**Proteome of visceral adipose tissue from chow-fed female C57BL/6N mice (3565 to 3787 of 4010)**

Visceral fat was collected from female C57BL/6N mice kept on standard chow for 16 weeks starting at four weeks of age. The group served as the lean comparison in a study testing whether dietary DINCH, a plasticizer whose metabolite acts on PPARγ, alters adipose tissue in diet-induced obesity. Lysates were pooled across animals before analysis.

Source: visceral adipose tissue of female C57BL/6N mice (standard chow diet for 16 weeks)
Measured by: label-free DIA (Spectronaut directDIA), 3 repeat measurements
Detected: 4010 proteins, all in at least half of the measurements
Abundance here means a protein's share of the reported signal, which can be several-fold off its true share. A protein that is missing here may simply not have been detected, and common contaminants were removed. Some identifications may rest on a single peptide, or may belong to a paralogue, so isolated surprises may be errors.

3565. Abcf3 – ATP-binding cassette sub-family F member 3	6.4 ppm
3566. Entpd5 – Ectonucleoside triphosphate diphosphohydrolase 5	6.4 ppm
3567. Aga – N(4)-(beta-N-acetylglucosaminyl)-L-asparaginase	6.4 ppm
3568. Phospho1 – Phosphoethanolamine/phosphocholine phosphatase	6.4 ppm, found in 2 of 3
3569. Glb1 – Beta-galactosidase	6.4 ppm
3570. Optn – Optineurin	6.4 ppm
3571. Tm9sf2 – Transmembrane 9 superfamily member 2	6.4 ppm
3572. Usp9x – Ubiquitin carboxyl-terminal hydrolase 9X	6.3 ppm
3573. Mylk3 – Myosin light chain kinase 3	6.3 ppm
3574. Wdr13 – WD repeat-containing protein 13	6.3 ppm
3575. Prkacb – cAMP-dependent protein kinase catalytic subunit beta	6.3 ppm
3576. Bicd2 – Protein bicaudal D homolog 2	6.3 ppm
3577. Etfrf1 – Electron transfer flavoprotein regulatory factor 1	6.3 ppm
3578. Ado – 2-aminoethanethiol dioxygenase	6.3 ppm, found in 2 of 3
3579. Hkdc1 – Hexokinase HKDC1	6.3 ppm
3580. Tcf25 – Ribosome quality control complex subunit TCF25	6.3 ppm, found in 2 of 3
3581. Nfkbia – NF-kappa-B inhibitor alpha	6.2 ppm
3582. Tbl2 – Transducin beta-like protein 2	6.2 ppm
3583. Srprb – Signal recognition particle receptor subunit beta	6.2 ppm
3584. Rab8b – Ras-related protein Rab-8B	6.2 ppm
3585. Atxn3 – Ataxin-3	6.2 ppm
3586. Ufsp2 – Ufm1-specific protease 2	6.2 ppm
3587. Dusp28 – Dual specificity phosphatase 28	6.2 ppm, found in 2 of 3
3588. Elp1 – Elongator complex protein 1	6.1 ppm, found in 2 of 3
3589. Sars2 – Serine--tRNA ligase, mitochondrial	6.1 ppm
3590. Pnpt1 – Polyribonucleotide nucleotidyltransferase 1, mitochondrial	6.1 ppm
3591. Chd4 – Chromodomain-helicase-DNA-binding protein 4	6.1 ppm
3592. Spns1 – Protein spinster homolog 1	6.1 ppm, found in 2 of 3
3593. Cd109 – CD109 antigen	6.1 ppm, found in 2 of 3
3594. Cul3 – Cullin-3	6.1 ppm
3595. Ranbp2 – E3 SUMO-protein ligase RanBP2	6.1 ppm
3596. Cd209d – CD209 antigen-like protein D	6.1 ppm
3597. Oxtr – Oxytocin receptor	6 ppm
3598. Atp6v1c1 – V-type proton ATPase subunit C 1	6 ppm
3599. Nadk2 – NAD kinase 2, mitochondrial	6 ppm
3600. Ier3ip1 – Immediate early response 3-interacting protein 1	6 ppm
3601. Prkab2 – 5'-AMP-activated protein kinase subunit beta-2	6 ppm
3602. Aven – Cell death regulator Aven	6 ppm, found in 2 of 3
3603. Ptpn23 – Tyrosine-protein phosphatase non-receptor type 23	6 ppm
3604. Srp19 – Signal recognition particle 19 kDa protein	6 ppm
3605. Nol3 – Nucleolar protein 3	6 ppm
3606. Ccdc47 – PAT complex subunit CCDC47	6 ppm
3607. Cog5 – Conserved oligomeric Golgi complex subunit 5	6 ppm, found in 2 of 3
3608. Ugt1a7 – UDP-glucuronosyltransferase 1A7	5.9 ppm
3609. Prkd3 – Serine/threonine-protein kinase D3	5.9 ppm
3610. Pycard – Apoptosis-associated speck-like protein containing a CARD	5.9 ppm
3611. Slc1a3 – Excitatory amino acid transporter 1	5.9 ppm
3612. Plxna1 – Plexin-A1	5.9 ppm
3613. Serpina3c – Serine protease inhibitor A3C	5.9 ppm, found in 2 of 3
3614. Fgf12 – Fibroblast growth factor 12	5.9 ppm
3615. Pdha2 – Pyruvate dehydrogenase E1 component subunit alpha, testis-specific form, mitochondrial	5.9 ppm
3616. Tst – Thiosulfate sulfurtransferase	5.9 ppm
3617. Ap3d1 – AP-3 complex subunit delta-1	5.9 ppm
3618. Cog2 – Conserved oligomeric Golgi complex subunit 2	5.9 ppm
3619. Emc7 – Endoplasmic reticulum membrane protein complex subunit 7	5.9 ppm
3620. Pmvk – Phosphomevalonate kinase	5.8 ppm
3621. Rcn3 – Reticulocalbin-3	5.8 ppm
3622. Zpr1 – Zinc finger protein ZPR1	5.8 ppm
3623. Ca6 – Carbonic anhydrase 6	5.8 ppm
3624. Slc9a6 – Sodium/hydrogen exchanger 6	5.8 ppm
3625. Map2k3 – Dual specificity mitogen-activated protein kinase kinase 3	5.8 ppm
3626. Myo18a – Unconventional myosin-XVIIIa	5.8 ppm
3627. Cdc42bpa – Serine/threonine-protein kinase MRCK alpha	5.8 ppm
3628. Mgst3 – Glutathione S-transferase 3, mitochondrial	5.8 ppm, found in 2 of 3
3629. Luc7l – Putative RNA-binding protein Luc7-like 1	5.8 ppm
3630. Tsen34 – tRNA-splicing endonuclease subunit Sen34	5.7 ppm
3631. Tradd – Tumor necrosis factor receptor type 1-associated DEATH domain protein	5.7 ppm
3632. Scfd2 – Sec1 family domain-containing protein 2	5.7 ppm
3633. Acbd6 – Acyl-CoA-binding domain-containing protein 6	5.7 ppm
3634. Cyp20a1 – Cytochrome P450 20A1	5.7 ppm
3635. Mrtfb – Myocardin-related transcription factor B	5.7 ppm
3636. Glyr1 – Cytokine-like nuclear factor N-PAC	5.7 ppm
3637. Nme3 – Nucleoside diphosphate kinase 3	5.7 ppm
3638. Limd2 – LIM domain-containing protein 2	5.7 ppm
3639. Cryzl2 – Quinone oxidoreductase-like protein 2	5.7 ppm, found in 2 of 3
3640. Khdrbs3 – KH domain-containing, RNA-binding, signal transduction-associated protein 3	5.7 ppm, found in 2 of 3
3641. C8b – Complement component C8 beta chain	5.6 ppm
3642. Adamtsl4 – ADAMTS-like protein 4	5.6 ppm
3643. Rbks – Ribokinase	5.6 ppm
3644. Amotl2 – Angiomotin-like protein 2	5.6 ppm
3645. Tubb1 – Tubulin beta-1 chain	5.6 ppm, found in 2 of 3
3646. Tcaf2 – TRPM8 channel-associated factor 2	5.6 ppm, found in 2 of 3
3647. Farsa – Phenylalanine--tRNA ligase alpha subunit	5.6 ppm
3648. Fam91a1 – Protein FAM91A1	5.5 ppm
3649. Adcy5 – Adenylate cyclase type 5	5.5 ppm
3650. Ndufaf5 – Arginine-hydroxylase NDUFAF5, mitochondrial	5.5 ppm
3651. Rnase4 – Ribonuclease 4	5.5 ppm, found in 2 of 3
3652. Ppp1r13l – RelA-associated inhibitor	5.5 ppm, found in 2 of 3
3653. Dph2 – 2-(3-amino-3-carboxypropyl)histidine synthase subunit 2	5.5 ppm
3654. Ppp6r1 – Serine/threonine-protein phosphatase 6 regulatory subunit 1	5.5 ppm
3655. Agfg2 – Arf-GAP domain and FG repeat-containing protein 2	5.5 ppm
3656. Ogfr – Opioid growth factor receptor	5.5 ppm
3657. Rad21 – Double-strand-break repair protein rad21 homolog	5.4 ppm, found in 2 of 3
3658. Ppp1r21 – Protein phosphatase 1 regulatory subunit 21	5.4 ppm
3659. Uba6 – Ubiquitin-like modifier-activating enzyme 6	5.4 ppm
3660. Cpt1b – Carnitine O-palmitoyltransferase 1, muscle isoform	5.4 ppm
3661. Hgd – Homogentisate 1,2-dioxygenase	5.4 ppm
3662. Ptges2 – Prostaglandin E synthase 2	5.4 ppm
3663. Fnbp1l – Formin-binding protein 1-like	5.4 ppm
3664. Ddc – Aromatic-L-amino-acid decarboxylase	5.4 ppm
3665. Minpp1 – Multiple inositol polyphosphate phosphatase 1	5.4 ppm
3666. Ankrd2 – Ankyrin repeat domain-containing protein 2	5.4 ppm
3667. Fyco1 – FYVE and coiled-coil domain-containing protein 1	5.3 ppm
3668. Nufip2 – FMR1-interacting protein NUFIP2	5.3 ppm
3669. Sik2 – Serine/threonine-protein kinase SIK2	5.3 ppm
3670. Hmgb3 – High mobility group protein B3	5.3 ppm
3671. Rbm15 – RNA-binding protein 15	5.3 ppm
3672. Pip4k2b – Phosphatidylinositol 5-phosphate 4-kinase type-2 beta	5.3 ppm
3673. Tigar – Fructose-2,6-bisphosphatase TIGAR	5.3 ppm
3674. Osbpl1a – Oxysterol-binding protein-related protein 1	5.3 ppm
3675. Agxt – Alanine--glyoxylate aminotransferase	5.3 ppm
3676. Slc4a7 – Sodium bicarbonate cotransporter 3	5.2 ppm
3677. Apcs – Serum amyloid P-component	5.2 ppm
3678. Itfg1 – T-cell immunomodulatory protein	5.2 ppm
3679. Adgrl2 – Adhesion G protein-coupled receptor L2	5.2 ppm
3680. Msto1 – Protein misato homolog 1	5.2 ppm
3681. Caskin2 – Caskin-2	5.2 ppm
3682. Kif3b – Kinesin-like protein KIF3B	5.2 ppm
3683. Scamp2 – Secretory carrier-associated membrane protein 2	5.2 ppm, found in 2 of 3
3684. Cd14 – Monocyte differentiation antigen CD14	5.2 ppm
3685. Wwc2 – Protein WWC2	5.2 ppm
3686. Sun2 – SUN domain-containing protein 2	5.2 ppm
3687. Cacna2d1 – Voltage-dependent calcium channel subunit alpha-2/delta-1	5.2 ppm
3688. Rigi – Antiviral innate immune response receptor RIG-I	5.2 ppm
3689. Crot – Peroxisomal carnitine O-octanoyltransferase	5.2 ppm
3690. Ube4a – Ubiquitin conjugation factor E4 A	5.2 ppm
3691. Acbd5 – Acyl-CoA-binding domain-containing protein 5	5.2 ppm, found in 2 of 3
3692. Nup155 – Nuclear pore complex protein Nup155	5.1 ppm
3693. Faim – Fas apoptotic inhibitory molecule 1	5.1 ppm, found in 2 of 3
3694. Dhfr – Dihydrofolate reductase	5.1 ppm
3695. Cds2 – Phosphatidate cytidylyltransferase 2	5.1 ppm
3696. Elmo2 – Engulfment and cell motility protein 2	5.1 ppm
3697. Shoc2 – Leucine-rich repeat protein SHOC-2	5.1 ppm
3698. Dkk2 – Dickkopf-related protein 2	5 ppm, found in 2 of 3
3699. Ccdc93 – Coiled-coil domain-containing protein 93	5 ppm
3700. Ppp1r10 – Serine/threonine-protein phosphatase 1 regulatory subunit 10	5 ppm, found in 2 of 3
3701. Alkbh5 – RNA demethylase ALKBH5	5 ppm
3702. Hpgd – 15-hydroxyprostaglandin dehydrogenase [NAD(+)]	5 ppm
3703. Rbm42 – RNA-binding protein 42	5 ppm
3704. Ctdp1 – RNA polymerase II subunit A C-terminal domain phosphatase	5 ppm
3705. Sh3bp5l – SH3 domain-binding protein 5-like	4.9 ppm
3706. Myh14 – Myosin-14	4.9 ppm
3707. Mthfd1l – Monofunctional C1-tetrahydrofolate synthase, mitochondrial	4.9 ppm
3708. Ccdc69 – Coiled-coil domain-containing protein 69	4.9 ppm
3709. Tomm40 – Mitochondrial import receptor subunit TOM40 homolog	4.9 ppm
3710. Lrsam1 – E3 ubiquitin-protein ligase LRSAM1	4.9 ppm, found in 2 of 3
3711. Dynlt1 – Dynein light chain Tctex-type 1	4.9 ppm
3712. Neo1 – Neogenin	4.9 ppm
3713. Apbb1ip – Amyloid beta A4 precursor protein-binding family B member 1-interacting protein	4.9 ppm
3714. Dip2b – Disco-interacting protein 2 homolog B	4.9 ppm
3715. Aldh16a1 – Aldehyde dehydrogenase family 16 member A1	4.8 ppm
3716. Amy1 – Alpha-amylase 1	4.8 ppm
3717. Letmd1 – LETM1 domain-containing protein 1	4.8 ppm
3718. Kdsr – 3-ketodihydrosphingosine reductase	4.8 ppm
3719. Lactb – Serine beta-lactamase-like protein LACTB, mitochondrial	4.8 ppm
3720. Yrdc – Threonylcarbamoyl-AMP synthase	4.8 ppm, found in 2 of 3
3721. Timp2 – Metalloproteinase inhibitor 2	4.8 ppm
3722. Mlst8 – Target of rapamycin complex subunit LST8	4.8 ppm
3723. Yipf3 – Protein YIPF3	4.8 ppm
3724. Cbfb – Core-binding factor subunit beta	4.8 ppm
3725. Sil1 – Nucleotide exchange factor SIL1	4.8 ppm, found in 2 of 3
3726. Mybbp1a – Myb-binding protein 1A	4.7 ppm
3727. P01819 – Ig heavy chain V region MOPC 141	4.7 ppm
3728. Snap23 – Synaptosomal-associated protein 23	4.7 ppm
3729. Zfyve1 – Zinc finger FYVE domain-containing protein 1	4.7 ppm, found in 2 of 3
3730. Pih1d1 – PIH1 domain-containing protein 1	4.7 ppm, found in 2 of 3
3731. Ltbp1 – Latent-transforming growth factor beta-binding protein 1	4.7 ppm
3732. Glb1l2 – Beta-galactosidase-1-like protein 2	4.7 ppm
3733. Gorasp1 – Golgi reassembly-stacking protein 1	4.7 ppm
3734. Kif3a – Kinesin-like protein KIF3A	4.7 ppm, found in 2 of 3
3735. Bag2 – BAG family molecular chaperone regulator 2	4.7 ppm
3736. Nckap1 – Nck-associated protein 1	4.7 ppm
3737. Bcl2 – Apoptosis regulator Bcl-2	4.7 ppm
3738. Ap1g1 – AP-1 complex subunit gamma-1	4.6 ppm
3739. Itm2b – Integral membrane protein 2B	4.6 ppm
3740. Bscl2 – Seipin	4.6 ppm, found in 2 of 3
3741. Surf4 – Surfeit locus protein 4	4.6 ppm, found in 2 of 3
3742. Exosc1 – Exosome complex component CSL4	4.6 ppm
3743. Igkv9-120 – Immunoglobulin kappa chain variable 9-120	4.6 ppm
3744. Sytl4 – Synaptotagmin-like protein 4	4.6 ppm, found in 2 of 3
3745. Vps26c – Vacuolar protein sorting-associated protein 26C	4.6 ppm
3746. Fap – Prolyl endopeptidase FAP	4.6 ppm
3747. Xrcc6 – X-ray repair cross-complementing protein 6	4.5 ppm
3748. C1qbp – Complement component 1 Q subcomponent-binding protein, mitochondrial	4.5 ppm
3749. Chmp6 – Charged multivesicular body protein 6	4.5 ppm
3750. Sorcs2 – VPS10 domain-containing receptor SorCS2	4.5 ppm, found in 2 of 3
3751. Coq7 – NADPH-dependent 3-demethoxyubiquinone 3-hydroxylase, mitochondrial	4.5 ppm, found in 2 of 3
3752. Stx16 – Syntaxin-16	4.5 ppm
3753. Syn2 – Synapsin-2	4.5 ppm
3754. Smoc2 – SPARC-related modular calcium-binding protein 2	4.5 ppm
3755. Pdpk1 – 3-phosphoinositide-dependent protein kinase 1	4.5 ppm
3756. Begain – Brain-enriched guanylate kinase-associated protein	4.5 ppm
3757. Zc3h11a – Zinc finger CCCH domain-containing protein 11A	4.5 ppm
3758. Pm20d1 – N-fatty-acyl-amino acid synthase/hydrolase PM20D1	4.5 ppm, found in 2 of 3
3759. Wdr7 – WD repeat-containing protein 7	4.5 ppm, found in 2 of 3
3760. Map7 – Ensconsin	4.5 ppm, found in 2 of 3
3761. Opa3 – Optic atrophy 3 protein homolog	4.5 ppm, found in 2 of 3
3762. Naa50 – N-alpha-acetyltransferase 50	4.5 ppm
3763. Parp1 – Poly [ADP-ribose] polymerase 1	4.5 ppm
3764. Scamp1 – Secretory carrier-associated membrane protein 1	4.4 ppm
3765. Epb41l3 – Band 4.1-like protein 3	4.4 ppm
3766. Gypc – Glycophorin-C	4.4 ppm, found in 2 of 3
3767. Polr2a – DNA-directed RNA polymerase II subunit RPB1	4.4 ppm
3768. Tmem258 – Dolichyl-diphosphooligosaccharide--protein glycosyltransferase subunit TMEM258	4.4 ppm
3769. Ddx21 – Nucleolar RNA helicase 2	4.4 ppm
3770. Mmp3 – Stromelysin-1	4.4 ppm
3771. Stn1 – CST complex subunit STN1	4.4 ppm
3772. Gstm6 – Glutathione S-transferase Mu 6	4.3 ppm, found in 2 of 3
3773. Nqo1 – NAD(P)H dehydrogenase [quinone] 1	4.3 ppm, found in 2 of 3
3774. Nradd – Death domain-containing membrane protein NRADD	4.3 ppm, found in 2 of 3
3775. Ushbp1 – Harmonin-binding protein USHBP1	4.3 ppm
3776. Tnk2 – Activated CDC42 kinase 1	4.3 ppm
3777. Abhd12 – Lysophosphatidylserine lipase ABHD12	4.3 ppm, found in 2 of 3
3778. Actr10 – Actin-related protein 10	4.3 ppm
3779. Syne2 – Nesprin-2	4.3 ppm
3780. Gsk3b – Glycogen synthase kinase-3 beta	4.3 ppm
3781. Pomgnt2 – Protein O-linked-mannose beta-1,4-N-acetylglucosaminyltransferase 2	4.2 ppm
3782. Tnpo2 – Transportin-2	4.2 ppm
3783. Usp7 – Ubiquitin carboxyl-terminal hydrolase 7	4.2 ppm
3784. Ranbp9 – Ran-binding protein 9	4.2 ppm
3785. Agap3 – Arf-GAP with GTPase, ANK repeat and PH domain-containing protein 3	4.1 ppm
3786. Atpaf2 – ATP synthase mitochondrial F1 complex assembly factor 2	4.1 ppm, found in 2 of 3
3787. Sh2b1 – SH2B adapter protein 1	4.1 ppm, found in 2 of 3